rnpep Aminopeptidase B in Danio rerio

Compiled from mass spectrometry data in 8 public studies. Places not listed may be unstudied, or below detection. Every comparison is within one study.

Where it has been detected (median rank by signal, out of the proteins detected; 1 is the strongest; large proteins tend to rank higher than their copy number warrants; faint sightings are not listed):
* gastrointestinal tract [#760 of 1700 (1 study)]
* larval trunk [#1400 of 5700 (1 study)]
* PAC2 cells [#1700 of 6400 (1 study)]
* sperm [#1700 of 4700 (1 study)]
* atrium [#2400 of 5300 (1 study)]
* ventricle [#2400 of 5000 (1 study)]
* liver [#2500 of 5200 (1 study)]
* embryo [#2200 of 3800 (1 study)]
* larva [#3600 of 6000 (1 study)]